== Metabolite changes in P. falciparum-infected red blood cells after 9 h of artefenomel (OZ439) ==

This comparison covers infected human red blood cells with ring-stage P. falciparum 3D7 treated for 9 hours with 1 µM artefenomel (OZ439) or vehicle. Artefenomel is a synthetic ozonide whose endoperoxide, like that of artemisinin, is thought to be activated inside the parasite by iron from haem.

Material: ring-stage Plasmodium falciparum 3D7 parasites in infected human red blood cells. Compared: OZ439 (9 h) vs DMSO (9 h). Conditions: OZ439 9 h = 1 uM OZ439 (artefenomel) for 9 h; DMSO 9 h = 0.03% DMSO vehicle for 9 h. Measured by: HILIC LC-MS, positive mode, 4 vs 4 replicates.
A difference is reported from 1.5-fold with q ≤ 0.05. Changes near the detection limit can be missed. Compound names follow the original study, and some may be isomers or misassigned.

Of 368 compounds tested, none was higher and 1 lower in “OZ439 9 h” than in “DMSO 9 h”.

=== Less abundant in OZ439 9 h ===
Ala-Pro	7.5-fold, 4/4 agree, q=0.002

Ala-Pro clearly drops, matching a loss of short peptides produced by haemoglobin digestion. Uninfected red blood cells hold even lower levels, which supports a parasite origin for this dipeptide.